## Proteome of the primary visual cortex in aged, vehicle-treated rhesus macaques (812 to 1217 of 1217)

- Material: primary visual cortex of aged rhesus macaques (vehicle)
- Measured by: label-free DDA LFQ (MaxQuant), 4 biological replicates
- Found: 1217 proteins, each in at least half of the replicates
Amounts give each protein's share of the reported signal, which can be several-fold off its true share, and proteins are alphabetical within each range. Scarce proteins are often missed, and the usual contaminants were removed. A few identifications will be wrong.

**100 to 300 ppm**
- ABI1 Abl interactor 1
- ABI2 Abl interactor 2
- ACADM Medium-chain specific acyl-CoA dehydrogenase, mitochondrial
- ACADVL Very long-chain specific acyl-CoA dehydrogenase, mitochondrial
- ACO1 Cytoplasmic aconitate hydratase
- ADAP1 ArfGAP with dual PH domains 1
- ADD3 Adducin 3
- AHNAK AHNAK nucleoprotein
- AKR7L Aldo-keto reductase family 7, member A2 (aflatoxin aldehyde reductase)
- ANXA2 Annexin
- AP1B1 AP complex subunit beta
- AP3B2 AP-3 complex subunit beta
- APOO MICOS complex subunit
- APPL1 Adaptor protein, phosphotyrosine interacting with PH domain and leucine zipper 1
- ARHGAP1 Rho GTPase activating protein 1
- ASPA Aspartoacylase
- ATP2B4 Calcium-transporting ATPase
- AUH AU RNA binding methylglutaconyl-CoA hydratase
- BDH1 D-beta-hydroxybutyrate dehydrogenase, mitochondrial
- BDH2 Dehydrogenase/reductase SDR family member 6
- BLVRA Biliverdin reductase A
- C3 Complement C3
- CAMKK1 calcium/calmodulin-dependent protein kinase
- CAT Catalase
- CDH13 Cadherin-13
- CDV3 CDV3 homolog
- CETN2 Centrin-2
- CNTN2 Contactin-2
- CNTNAP2 Contactin associated protein 2
- COPS4 COP9 signalosome complex subunit 4
- CORO1B Coronin
- CPE Carboxypeptidase E
- CRAT Carnitine O-acetyltransferase
- CSNK2A1 Casein kinase II subunit alpha
- DARS1 Aspartate--tRNA ligase, cytoplasmic
- DBNL Drebrin-like protein
- DCLK1 Serine/threonine-protein kinase DCLK1
- DIRAS2 DIRAS family GTPase 2
- DLG1 Disks large homolog 1
- DMTN Dematin
- DNAJA1 DnaJ homolog subfamily A member 1
- DYNLL1 Dynein light chain
- DYNLRB1 Dynein light chain roadblock
- ELAVL1 ELAV-like protein
- ELAVL4 ELAV-like protein
- EPM2AIP1 EPM2A interacting protein 1
- ERMN Ermin
- ERO1A ERO1-like protein alpha
- EWSR1 RNA-binding protein EWS
- FAM162A Protein FAM162A
- FARSA Phenylalanine--tRNA ligase alpha subunit
- FARSB Phenylalanine--tRNA ligase beta subunit
- FBXO2 F-box protein 2
- FDPS Farnesyl pyrophosphate synthase
- FGG Fibrinogen gamma chain
- FN3KRP protein-ribulosamine 3-kinase
- FUBP1 Far upstream element-binding protein 1
- GNA11 Guanine nucleotide-binding protein subunit alpha
- GNA13 G protein subunit alpha 13
- GNL1 Guanine nucleotide-binding protein-like 1
- GPR158 G protein-coupled receptor 158
- GRHPR Glyoxylate reductase/hydroxypyruvate reductase
- GSTO1 Glutathione S-transferase omega
- H1-2 H1.2 linker histone, cluster member
- H2AC6 Histone H2A
- H2BC11 Histone H2B
- HMOX2 Heme oxygenase
- HSDL2 Hydroxysteroid dehydrogenase-like protein 2
- HYOU1 Hypoxia up-regulated protein 1
- IAH1 Isoamyl acetate-hydrolyzing esterase 1 homolog
- IDH1 Isocitrate dehydrogenase [NADP]
- ILF2 Interleukin enhancer-binding factor 2
- KIF21A Kinesin-like protein KIF21A
- KLC1 Kinesin light chain
- KYAT3 Kynurenine--oxoglutarate transaminase 3
- L1CAM Neural cell adhesion molecule L1
- LOC697471 acylphosphatase
- LOC698256 Prothymosin alpha
- LOC708660 Fatty-acid amide hydrolase 1
- MAOA Amine oxidase
- MAPK3 Mitogen-activated protein kinase
- MARCKSL1 MARCKS-related protein
- MATR3 Matrin-3
- MECP2 Methyl-CpG-binding protein 2
- MTHFD1 C-1-tetrahydrofolate synthase, cytoplasmic
- MYH10 Myosin-10
- NACA Nascent polypeptide associated complex subunit alpha
- NANS N-acetylneuraminate-9-phosphate synthase
- NAXD ATP-dependent (S)-NAD(P)H-hydrate dehydratase
- NDUFA11 NADH dehydrogenase [ubiquinone] 1 alpha subcomplex subunit 11
- NEBL Nebulette
- NECAP1 Adaptin ear-binding coat-associated protein 1
- NMRAL1 NmrA-like family domain-containing protein 1
- NQO1 NAD(P)H dehydrogenase [quinone] 1
- NUDC Nuclear migration protein nudC
- OPA1 Dynamin-like GTPase OPA1, mitochondrial
- PABPC1 Polyadenylate-binding protein
- PGLS 6-phosphogluconolactonase
- PGRMC1 Membrane-associated progesterone receptor component 1
- PLS3 Plastin-3
- PNP Purine nucleoside phosphorylase
- PPA2 inorganic diphosphatase
- PPIL1 Peptidyl-prolyl cis-trans isomerase
- PRAF2 PRA1 family protein
- PREPL Prolyl endopeptidase
- PRKCE Protein kinase C epsilon type
- PRRT3 Proline-rich transmembrane protein 3
- PSD3 Pleckstrin and Sec7 domain containing 3
- PSMA6 Proteasome subunit alpha type
- PSMB5 Proteasome subunit beta
- PSMD2 26S proteasome non-ATPase regulatory subunit 2
- PSPC1 Paraspeckle component 1
- PTPN11 Tyrosine-protein phosphatase non-receptor type
- PURB Purine rich element binding protein B
- RAB21 Ras-related protein Rab-21
- RAB35 Ras-related protein Rab-35
- RAP1B small monomeric GTPase
- RBMX Heterogeneous nuclear ribonucleoprotein G isoform 1
- RTN3 Reticulon
- SAE1 SUMO-activating enzyme subunit 1
- SEPTIN4 Septin-7
- SERPINB1 Serpin family B member 1
- SGTB Small glutamine-rich tetratricopeptide repeat-containing protein beta
- SH3GL3 SH3 domain containing GRB2 like 3, endophilin A3
- SLC32A1 Vesicular inhibitory amino acid transporter
- SLC6A17 Transporter
- SLC8A1 Sodium/calcium exchanger 1
- SLC8A2 Solute carrier family 8 member A2
- SLIRP SRA stem-loop-interacting RNA-binding protein, mitochondrial
- SRSF2 Serine/arginine-rich splicing factor 2
- STAM Signal transducing adapter molecule 1
- SUGT1 Protein SGT1 homolog
- TARDBP TAR DNA-binding protein 43
- TBCB Tubulin-folding cofactor B
- TCEB2 Elongin-B
- TFAM Transcription factor A, mitochondrial
- TOMM22 Mitochondrial import receptor subunit TOM22 homolog
- TPD52L2 TPD52 like 2
- TPM1 Tropomyosin 1
- TRAP1 Heat shock protein 75 kDa, mitochondrial
- TRIM28 Transcription intermediary factor 1-beta
- TTR Transthyretin
- UBA2 SUMO-activating enzyme subunit 2
- UBE2M NEDD8-conjugating enzyme UBC12
- VARS1 Valine--tRNA ligase
- VCAN Versican core protein

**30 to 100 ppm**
- AASDHPPT L-aminoadipate-semialdehyde dehydrogenase-phosphopantetheinyl transferase
- ABR Active breakpoint cluster region-related protein
- ACAA2 3-ketoacyl-CoA thiolase, mitochondrial
- ACADS Short-chain specific acyl-CoA dehydrogenase, mitochondrial
- ACADSB Short/branched chain specific acyl-CoA dehydrogenase, mitochondrial
- ACOT13 Acyl-coenzyme A thioesterase 13
- ACSL3 long-chain-fatty-acid--CoA ligase
- ACY1
- ADA Adenosine deaminase
- AFG3L2 AFG3 like matrix AAA peptidase subunit 2
- AGFG1 Arf-GAP domain and FG repeat-containing protein 1
- AGL Glycogen debranching enzyme
- AK5 Adenylate kinase isoenzyme 5
- ALDH4A1 Multifunctional fusion protein
- AMPD2 AMP deaminase
- ANK1 Ankyrin-1
- ANLN Anillin
- AP1G1 AP-1 complex subunit gamma
- AP3D1 AP-3 complex subunit delta
- AP3M2 AP-3 complex subunit mu-2
- APEH Acylamino-acid-releasing enzyme
- API5 Apoptosis inhibitor 5
- APP Amyloid-beta A4 protein
- ARF6 ADP ribosylation factor 6
- ARFGAP1 ADP-ribosylation factor GTPase-activating protein 1
- ARL3 ADP-ribosylation factor-like protein 3
- ASAH1 Acid ceramidase
- ASRGL1 Isoaspartyl peptidase/L-asparaginase
- ATIC Bifunctional purine biosynthesis protein ATIC
- ATP6V1G1 V-type proton ATPase subunit G
- ATP8A1 Phospholipid-transporting ATPase
- BCAT1 Branched-chain-amino-acid aminotransferase
- BLMH Bleomycin hydrolase
- BPNT1 3'(2'),5'-bisphosphate nucleotidase 1
- BSN Bassoon presynaptic cytomatrix protein
- BTBD8
- CAB39 Calcium-binding protein 39
- CAMK1D calcium/calmodulin-dependent protein kinase
- CAMK2G calcium/calmodulin-dependent protein kinase
- CAMK4 Calcium/calmodulin-dependent protein kinase type IV
- CARHSP1 Calcium-regulated heat-stable protein 1
- CARS1 Cysteine--tRNA ligase, cytoplasmic
- CASKIN1 Caskin-1
- CCAR2 Cell cycle and apoptosis regulator 2
- CCDC136 Coiled-coil domain containing 136
- CES1
- CHCHD3 Coiled-coil-helix-coiled-coil-helix domain containing 3
- CHMP6 Charged multivesicular body protein 6
- CKAP5 Cytoskeleton-associated protein 5
- CLASP2 CLIP-associating protein 1
- CLIC1 Chloride intracellular channel protein
- CNN3 Calponin
- COPS2 COP9 signalosome complex subunit 2
- COPS3 COP9 signalosome complex subunit 3
- COPS8 COP9 signalosome complex subunit 8
- CPPED1 Serine/threonine-protein phosphatase CPPED1
- CROCC Ciliary rootlet coiled-coil, rootletin
- CTNNA2 Catenin alpha-2
- CUL3 Cullin-3
- CUTA Protein CutA
- CYB5A Cytochrome b5
- DCPS m7GpppX diphosphatase
- DCXR L-xylulose reductase
- DDB1 DNA damage-binding protein 1
- DDX17 RNA helicase
- DHX9 ATP-dependent RNA helicase A
- DLG2 Discs large MAGUK scaffold protein 2
- DLG4 Disks large homolog 4
- DMXL2 Dmx like 2
- DPP10 Dipeptidyl peptidase like 10
- DTNA Dystrobrevin alpha
- DYNC1I2 Dynein cytoplasmic 1 intermediate chain 2
- DYNC1LI1 Dynein light intermediate chain
- EHD1 EH domain-containing protein 1
- EIF4E Eukaryotic translation initiation factor 4E
- EIF4G1 Eukaryotic translation initiation factor 4 gamma 1
- ENSA Alpha-endosulfine
- EPS15L1 Epidermal growth factor receptor substrate 15-like 1
- ETFDH Electron transfer flavoprotein-ubiquinone oxidoreductase
- FAIM2 Protein lifeguard 2
- FAM98B Family with sequence similarity 98 member B
- FKBP3 peptidylprolyl isomerase
- FKBP8 peptidylprolyl isomerase
- FLNA Filamin A
- G6PD Glucose-6-phosphate 1-dehydrogenase
- GAS7 Growth arrest specific 7
- GDPD1 Glycerophosphodiester phosphodiesterase domain containing 1
- GFM1 Elongation factor G, mitochondrial
- GIT1 GIT ArfGAP 1
- GLIPR2 Golgi-associated plant pathogenesis-related protein 1
- GLRX5 Glutaredoxin-related protein 5, mitochondrial
- GMPS GMP synthase [glutamine-hydrolyzing]
- GPD1
- GPHN Gephyrin
- GPRIN1 G protein regulated inducer of neurite outgrowth 1
- GPX1 Glutathione peroxidase
- GRIA3 Glutamate receptor
- GSS Glutathione synthetase
- GSTA4 glutathione transferase
- HACD3 Very-long-chain (3R)-3-hydroxyacyl-CoA dehydratase
- HIBCH 3-hydroxyisobutyryl-CoA hydrolase
- HNRNPAB Heterogeneous nuclear ribonucleoprotein A/B
- HNRNPH2
- HNRNPH3 Heterogeneous nuclear ribonucleoprotein H3 isoform a
- HNRNPUL2 Heterogeneous nuclear ribonucleoprotein U-like protein 2
- HPCAL4 Hippocalcin-like protein 4
- HSD17B12 Very-long-chain 3-oxoacyl-CoA reductase
- HSD17B4 Peroxisomal multifunctional enzyme type 2
- ICAM5 Intercellular adhesion molecule 5
- IMMT MICOS complex subunit MIC60
- IPO5 Importin-5
- IPO7 Importin-7
- ISCU Iron-sulfur cluster assembly enzyme ISCU
- IVD Isovaleryl-CoA dehydrogenase, mitochondrial
- JAM2 Junctional adhesion molecule B
- JAM3 Junctional adhesion molecule C
- KHDRBS1 KH domain-containing, RNA-binding, signal transduction-associated protein 1
- KIF1A plus-end-directed kinesin ATPase
- KIF5B Kinesin-like protein
- LAMP1 Lysosome-associated membrane glycoprotein 1
- LOC717142 Kynurenine--oxoglutarate transaminase 1
- LRP1 Prolow-density lipoprotein receptor-related protein 1
- LRRC47 Leucine rich repeat containing 47
- LTA4H Leukotriene A(4) hydrolase
- LYPLA1 Acyl-protein thioesterase 1
- LYPLA2 palmitoyl-protein hydrolase
- MACROH2A1
- MADD MAP kinase-activating death domain protein
- MAPRE1 Microtubule-associated protein RP/EB family member 1
- MAT2B Methionine adenosyltransferase 2 subunit beta
- MGLL Monoglyceride lipase
- MMUT Methylmalonyl-CoA mutase, mitochondrial
- MPP1 55 kDa erythrocyte membrane protein
- MYEF2 Myelin expression factor 2
- MYO5A Unconventional myosin-Va
- NAE1 NEDD8-activating enzyme E1 regulatory subunit
- NCAN Neurocan core protein
- NCKIPSD NCK interacting protein with SH3 domain
- ND4 NADH-ubiquinone oxidoreductase chain 4
- NDUFAF4 NADH dehydrogenase [ubiquinone] 1 alpha subcomplex assembly factor 4
- NDUFV3 NADH:ubiquinone oxidoreductase subunit V3
- NONO Non-POU domain-containing octamer-binding protein
- NOVA2 NOVA alternative splicing regulator 2
- NPM1 Nucleophosmin
- NPTX1 Neuronal pentraxin-1
- NUCB1 Nucleobindin-1
- OCIAD1 OCIA domain-containing protein 1
- OGT UDP-N-acetylglucosamine--peptide N-acetylglucosaminyltransferase 110 kDa subunit
- PACS1 Phosphofurin acidic cluster sorting protein 1
- PAK2 non-specific serine/threonine protein kinase
- PAK3 Serine/threonine-protein kinase PAK 3
- PALM2AKAP2 PALM2 and AKAP2 fusion
- PCSK1N Proprotein convertase subtilisin/kexin type 1 inhibitor
- PDAP1 PDGFA associated protein 1
- PDCD5 Programmed cell death protein 5
- PEX5L PEX5-related protein
- PFDN5 Prefoldin subunit 5
- PGM2 Phosphopentomutase
- PGP Glycerol-3-phosphate phosphatase
- PICALM Phosphatidylinositol-binding clathrin assembly protein
- PKLR Pyruvate kinase
- PLD3 5'-3' exonuclease PLD3
- PLXNA4 Plexin-A4
- PMPCA Mitochondrial-processing peptidase subunit alpha
- PPID Peptidyl-prolyl cis-trans isomerase D
- PPP1R14A Protein phosphatase 1 regulatory subunit 14
- PPP2R2A Serine/threonine-protein phosphatase 2A 55 kDa regulatory subunit B
- PPP2R5D Serine/threonine-protein phosphatase 2A 56 kDa regulatory subunit
- PPP2R5E Serine/threonine-protein phosphatase 2A 56 kDa regulatory subunit
- PPP3CB Serine/threonine-protein phosphatase
- PRKACA cAMP-dependent protein kinase catalytic subunit alpha
- PRKAR1A cAMP-dependent protein kinase type I-alpha regulatory subunit
- PRNP Major prion protein
- PRPS1 Ribose-phosphate pyrophosphokinase 1
- PSMA2 Proteasome subunit alpha type
- PSMA3 Proteasome subunit alpha type
- PSMB2 Proteasome subunit beta
- PSMB3 Proteasome subunit beta
- PSMB4 Proteasome subunit beta
- PSMB7 Proteasome subunit beta
- PSMC1 26S proteasome regulatory subunit 4
- PSMC2 26S proteasome regulatory subunit 7
- PSMC3 26S proteasome regulatory subunit 6A
- PSMC4 26S proteasome regulatory subunit 6B
- PSMC5 26S proteasome regulatory subunit 8
- PSMC6 Proteasome 26S subunit, ATPase 6
- PSMD1 26S proteasome non-ATPase regulatory subunit 1
- PSMD11 26S proteasome non-ATPase regulatory subunit 11
- PSMD12 26S proteasome non-ATPase regulatory subunit 12
- PSMD3 26S proteasome non-ATPase regulatory subunit 3
- PSMD4 26S proteasome non-ATPase regulatory subunit 4
- PSMD6 26S proteasome non-ATPase regulatory subunit 6
- PSMD7 26S proteasome non-ATPase regulatory subunit 7
- PTGR2 Prostaglandin reductase 2
- PVALB Parvalbumin
- QKI KH domain-containing RNA-binding protein QKI
- RAB18 Ras-related protein Rab-18
- RAB8B small monomeric GTPase
- RABL6 Rab-like protein 6
- RDX Radixin
- RFTN1 Raftlin
- RHEB GTP-binding protein Rheb
- ROCK2 Rho-associated protein kinase 2
- RPLP2 Large ribosomal subunit protein P2
- RPN1 Dolichyl-diphosphooligosaccharide--protein glycosyltransferase subunit 1
- RTCA RNA 3'-terminal phosphate cyclase
- RTRAF RNA transcription, translation and transport factor protein
- S100A10 Protein S100-A10
- SAR1A small monomeric GTPase
- SCCPDH Saccharopine dehydrogenase-like oxidoreductase
- SCLY Selenocysteine lyase
- SCP2 Sterol carrier protein 2
- SEC23A Protein transport protein SEC23
- SF1 Splicing factor 1
- SGTA Small glutamine-rich tetratricopeptide repeat-containing protein alpha
- SH3GL1 Endophilin-A2
- SIRT5 NAD-dependent protein deacylase sirtuin-5, mitochondrial
- SLC12A2 Solute carrier family 12 member 2
- SLC17A6 Solute carrier family 17 member 6
- SLC25A22 Mitochondrial glutamate carrier 1
- SLC9A1 Sodium/hydrogen exchanger
- SNRPD3 Small nuclear ribonucleoprotein Sm D3
- SNX1 Sorting nexin-1
- SNX2 Sorting nexin-2
- SNX5 Sorting nexin
- SNX6 Sorting nexin
- SORD Sorbitol dehydrogenase
- SPARCL1 SPARC-like protein 1
- SPR Sepiapterin reductase
- SRP14 Signal recognition particle 14 kDa protein
- SRSF1 Serine/arginine-rich splicing factor 1
- STXBP3 Syntaxin-binding protein 3
- SULT4A1 Sulfotransferase
- TARS1 threonine--tRNA ligase
- TIMM44 Mitochondrial import inner membrane translocase subunit TIM44
- TLN1 Talin 1
- TMEM33 Transmembrane protein 33
- TMEM65 Transmembrane protein 65
- TMPO Thymopoietin
- TNPO1 Transportin-1
- TPRG1L Tumor protein p63 regulated 1 like
- TSNAX Translin-associated protein X
- UBE2O (E3-independent) E2 ubiquitin-conjugating enzyme
- UBQLN2 Ubiquilin-2
- UBXN6 UBX domain-containing protein 6
- USO1 General vesicular transport factor p115
- USP14 Ubiquitin carboxyl-terminal hydrolase
- USP7 Ubiquitin carboxyl-terminal hydrolase 7
- VAT1L Synaptic vesicle membrane protein VAT-1 homolog-like
- VBP1 Prefoldin subunit 3
- VIM Vimentin
- VPS26A VPS26, retromer complex component A
- VPS26B VPS26, retromer complex component B
- VPS45 Vacuolar protein sorting-associated protein 45
- VTA1 Vacuolar protein sorting-associated protein VTA1 homolog
- WASF1 Wiskott-Aldrich syndrome protein family member
- WDR37 WD repeat-containing protein 37
- XPNPEP1 Xaa-Pro aminopeptidase 1

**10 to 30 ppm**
- EPRS1 Bifunctional glutamate/proline--tRNA ligase
- NECAB1 N-terminal EF-hand calcium-binding protein 1